Peritrophin-15a Peritrophin-15a in Drosophila melanogaster [Q9VLL8]

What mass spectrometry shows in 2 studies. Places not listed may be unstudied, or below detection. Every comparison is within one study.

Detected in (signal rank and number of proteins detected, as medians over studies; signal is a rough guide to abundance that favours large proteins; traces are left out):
• midgut | no. 700 of 2400 (1 study)

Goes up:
• whole third instar Drosophila melanogaster larvae | POLγ exonuclease-deficient mtDNA mutator vs tamas wild-type control | 1.8x (n=4)

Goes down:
• midguts of w1118 Drosophila melanogaster animals | 0 h RPF vs -4 h RPF | quantified only in -4 h RPF (n=4)